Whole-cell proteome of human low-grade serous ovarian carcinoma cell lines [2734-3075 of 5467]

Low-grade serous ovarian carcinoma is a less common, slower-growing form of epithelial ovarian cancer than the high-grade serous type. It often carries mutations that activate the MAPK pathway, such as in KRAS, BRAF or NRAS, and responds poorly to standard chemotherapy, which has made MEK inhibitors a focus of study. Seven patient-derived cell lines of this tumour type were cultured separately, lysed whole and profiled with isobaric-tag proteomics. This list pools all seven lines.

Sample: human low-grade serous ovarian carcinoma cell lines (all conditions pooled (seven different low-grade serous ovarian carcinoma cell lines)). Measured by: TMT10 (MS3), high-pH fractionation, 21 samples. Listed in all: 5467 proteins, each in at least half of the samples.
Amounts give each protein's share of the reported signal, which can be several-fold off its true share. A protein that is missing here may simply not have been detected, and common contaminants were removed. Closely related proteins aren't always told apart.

CPSF1: 29 ppm; MPI: 29 ppm; DNAJB12: 29 ppm; GSK3B: 29 ppm; WBP2: 29 ppm; MACC1: 29 ppm; NUP133: 29 ppm; SERPINE2: 29 ppm; RRM1: 29 ppm; CNOT3: 29 ppm; ZNF318: 29 ppm; EIF2B5: 29 ppm; BRK1: 29 ppm; ATP6V0D1: 29 ppm; PTRHD1: 29 ppm; TMEM205: 29 ppm; HDGFL3: 29 ppm; SCAF1: 29 ppm; MRPS28: 29 ppm; POLE3: 29 ppm.
TOMM22: 29 ppm; ADISSP: 29 ppm; ISCA1: 29 ppm; COL6A1: 29 ppm; CORO1A: 29 ppm; VPS33B: 29 ppm; DHCR7: 29 ppm; C12orf57: 29 ppm; MYO9B: 29 ppm; BCL2L1: 29 ppm; SEL1L: 29 ppm; CHCHD5: 29 ppm; RFC3: 29 ppm; NEU1: 29 ppm; NDRG3: 29 ppm; FNDC3B: 29 ppm; RPL36A: 29 ppm; KIF1C: 29 ppm; MRPS18B: 29 ppm; BAG2: 29 ppm.
WDR70: 29 ppm; PGM2L1: 29 ppm; CXorf38: 29 ppm; XRN1: 28 ppm; ARK2N: 28 ppm; RIGI: 28 ppm; STRBP: 28 ppm; METTL26: 28 ppm; ARIH1: 28 ppm; SLC12A7: 28 ppm; WDR77: 28 ppm; ANO6: 28 ppm; SMARCD2: 28 ppm; AKAP13: 28 ppm; EP300: 28 ppm; NUP107: 28 ppm; WDR12: 28 ppm; VWA8: 28 ppm; ABHD12: 28 ppm; RRAGB: 28 ppm.
KPNA3: 28 ppm; FNBP1: 28 ppm; DCTPP1: 28 ppm; VPS45: 28 ppm; ARPP19: 28 ppm; RPL22L1: 28 ppm; RCL1: 28 ppm; FADS2: 28 ppm; RBMXL1: 28 ppm; FAM83G: 28 ppm; IDI1: 28 ppm; RRAS2: 28 ppm; ACSS2: 28 ppm; DHX36: 28 ppm; PHLDB1: 28 ppm; GSPT2: 27 ppm; PPP4R1: 27 ppm; MID1: 27 ppm; CHD1L: 27 ppm; HMGN3: 27 ppm.
SCAF4: 27 ppm; RNF214: 27 ppm; CTBP2: 27 ppm; RBBP6: 27 ppm; SSR1: 27 ppm; LYRM7: 27 ppm; RFC5: 27 ppm; PIGT: 27 ppm; TRAPPC8: 27 ppm; TBC1D10B: 27 ppm; ERGIC3: 27 ppm; VPS53: 27 ppm; RBM47: 27 ppm; UPF2: 27 ppm; COL6A3: 27 ppm; Uncharacterized protein FLJ45252 (Q6ZSR9): 27 ppm; GTF2E2: 27 ppm; RABEP1: 27 ppm; LSM14A: 27 ppm; CA13: 27 ppm.
FBXO22: 27 ppm; SEC24B: 27 ppm; UQCRH: 27 ppm; AP1M1: 27 ppm; TOM1L2: 27 ppm; SNTB2: 27 ppm; EXOSC8: 27 ppm; XPO5: 27 ppm; OTUD4: 27 ppm; MRPS26: 27 ppm; NACC1: 27 ppm; VPS33A: 27 ppm; TMEM30A: 27 ppm; MORF4L1: 27 ppm; HBS1L: 27 ppm; CFAP20: 27 ppm; MAPK13: 27 ppm; SIAE: 27 ppm; APAF1: 26 ppm; RBFOX2: 26 ppm.
NHSL3: 26 ppm; DHRS7B: 26 ppm; MRPS35: 26 ppm; AAMP: 26 ppm; EIF2B3: 26 ppm; NADK2: 26 ppm; DENND10: 26 ppm; EXOSC2: 26 ppm; GSTM3: 26 ppm; DCAF13: 26 ppm; NES: 26 ppm; PDPR: 26 ppm; GNE: 26 ppm; PHF3: 26 ppm; S100A1: 26 ppm; GNA13: 26 ppm; ZC3H11A: 26 ppm; ARMC1: 26 ppm; MBD2: 26 ppm; MVK: 26 ppm.
IRF2BP1: 26 ppm; RABL6: 26 ppm; RPS27: 26 ppm; SETD3: 26 ppm; RRP8: 26 ppm; HOOK1: 26 ppm; CTR9: 26 ppm; MRPL37: 26 ppm; SERPINB8: 26 ppm; SUPT6H: 26 ppm; RBBP5: 26 ppm; IRF2BP2: 26 ppm; FSTL1: 26 ppm; IFIT2: 26 ppm; TARS2: 26 ppm; PHIP: 26 ppm; GTPBP1: 26 ppm; RNF40: 26 ppm; IMP4: 26 ppm; SMYD5: 26 ppm.
LIMCH1: 26 ppm; OS9: 26 ppm; PCBP3: 26 ppm; POLR1G: 26 ppm; PUS10: 26 ppm; EEFSEC: 26 ppm; GAPVD1: 26 ppm; PPP2R5D: 26 ppm; LAS1L: 26 ppm; MRPS2: 25 ppm; MRPL19: 25 ppm; HEXA: 25 ppm; UTP3: 25 ppm; RFC1: 25 ppm; SP1: 25 ppm; AIDA: 25 ppm; GALNT7: 25 ppm; NRBP1: 25 ppm; TBC1D2: 25 ppm; ERCC5: 25 ppm.
TRIM2: 25 ppm; ALG1: 25 ppm; CWC15: 25 ppm; RNF13: 25 ppm; TRIAP1: 25 ppm; UBE2Z: 25 ppm; CDA: 25 ppm; ALDH3A2: 25 ppm; SDF2L1: 25 ppm; TGS1: 25 ppm; COMMD8: 25 ppm; STRIP1: 25 ppm; GIT2: 25 ppm; PTPN12: 25 ppm; AARSD1: 25 ppm; BCAT1: 25 ppm; SMPDL3B: 25 ppm; BOD1: 25 ppm; DCP1A: 25 ppm; TCEAL4: 25 ppm.
ENAM: 25 ppm; LSG1: 25 ppm; ADAM17: 25 ppm; GOLGA5: 25 ppm; UTP11: 25 ppm; LIPA: 24 ppm; TMED7: 24 ppm; LIMS4: 24 ppm; APIP: 24 ppm; THOC5: 24 ppm; NAGK: 24 ppm; PREPL: 24 ppm; SEC11A: 24 ppm; DERPC: 24 ppm; REPS1: 24 ppm; SSR3: 24 ppm; MEAK7: 24 ppm; THOC2: 24 ppm; GHITM: 24 ppm; IMPDH1: 24 ppm.
MRPL30: 24 ppm, seen in 14 of 21; TMEM192: 24 ppm; MSRA: 24 ppm; PLEKHA6: 24 ppm; JMY: 24 ppm; MICU2: 24 ppm; SPIN1: 24 ppm; PPIE: 24 ppm; WIPI2: 24 ppm; MRPL21: 24 ppm; NUP205: 24 ppm; ZC3HC1: 24 ppm; WDR82: 24 ppm; RSF1: 24 ppm; CARMIL1: 24 ppm; MTCH1: 24 ppm; PSMB3: 24 ppm; VAC14: 24 ppm; CLN5: 23 ppm; MNAT1: 23 ppm.
CEMIP2: 23 ppm; AFG2A: 23 ppm; UBA52: 23 ppm; STX4: 23 ppm; TIMM8B: 23 ppm; FAM107B: 23 ppm; SPTB: 23 ppm; RAB3D: 23 ppm; EI24: 23 ppm; ANO10: 23 ppm; CHCHD1: 23 ppm; FZD6: 23 ppm; POP7: 23 ppm; AKT1S1: 23 ppm; UBAP2: 23 ppm; TTC9: 23 ppm; CPT1A: 23 ppm; PTER: 23 ppm; WDR18: 23 ppm; TAP1: 23 ppm.
PBK: 23 ppm; VKORC1L1: 23 ppm; COL4A1: 23 ppm; UBE2O: 23 ppm; SEPHS2: 23 ppm; PAF1: 23 ppm; POU2F1: 23 ppm; ATRX: 23 ppm; MAPKAPK2: 23 ppm; ASAP1: 23 ppm; SUGP2: 23 ppm; SPAG7: 23 ppm; DBR1: 23 ppm; TMEM245: 23 ppm; AUH: 23 ppm; LARS2: 23 ppm; MYL9: 23 ppm; MRPL35: 23 ppm; RGS10: 23 ppm; AGRN: 23 ppm.
SLC4A1AP: 23 ppm; ARHGAP18: 23 ppm; SMARCC1: 23 ppm; CDC123: 23 ppm; TBRG4: 23 ppm; PPP4R3A: 23 ppm; AMPD2: 23 ppm; SKIC3: 22 ppm; MED29: 22 ppm; SMAD4: 22 ppm; SLMAP: 22 ppm; NOL9: 22 ppm; TP53BP2: 22 ppm; CLIC3: 22 ppm; HMGN4: 22 ppm; TP53: 22 ppm; COG5: 22 ppm; PTPRK: 22 ppm; PIN4: 22 ppm; CLASP2: 22 ppm.
KDSR: 22 ppm; GRIPAP1: 22 ppm; NIPSNAP3A: 22 ppm; CHAMP1: 22 ppm; AARS2: 22 ppm; NELFA: 22 ppm; MTARC2: 22 ppm; CENPV: 22 ppm; STRN: 22 ppm; POLB: 22 ppm; CNOT2: 22 ppm; CIAO2B: 22 ppm; STAM2: 22 ppm; FASTKD5: 22 ppm; RAP1A: 22 ppm; NOC3L: 22 ppm; USP19: 22 ppm; BPHL: 22 ppm; PAPSS2: 22 ppm; SMNDC1: 22 ppm.
CYP51A1: 22 ppm; EIF4A2: 22 ppm; SUPT4H1: 22 ppm; SMARCA1: 22 ppm; WNT7A: 22 ppm; IGF2BP1: 22 ppm; RAI1: 22 ppm; PPP1R8: 22 ppm; ARHGAP5: 22 ppm; CUL4B: 22 ppm; UTP20: 22 ppm; WDR46: 22 ppm; KIF2C: 22 ppm; RNASEH2A: 22 ppm; TIMP2: 22 ppm; ANKMY2: 22 ppm; GLIPR1: 22 ppm; ARHGAP12: 22 ppm; ITGB5: 22 ppm; SPTBN2: 22 ppm.
NAV1: 22 ppm; ZFYVE19: 22 ppm.